**Chlorocebus sabaeus XRCC4 (X-ray repair cross complementing 4)**

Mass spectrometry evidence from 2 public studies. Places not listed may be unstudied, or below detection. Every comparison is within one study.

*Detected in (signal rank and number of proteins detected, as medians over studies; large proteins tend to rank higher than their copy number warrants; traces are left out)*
Vero E6 cells: rank 2900 of 6100 (1 study)
Vero E6 cells (Chlorocebus sabaeus with Severe acute respiratory syndrome coronavirus 2): rank 3000 of 6100 (1 study)
COS-7 cells: rank 4000 of 7900 (1 study)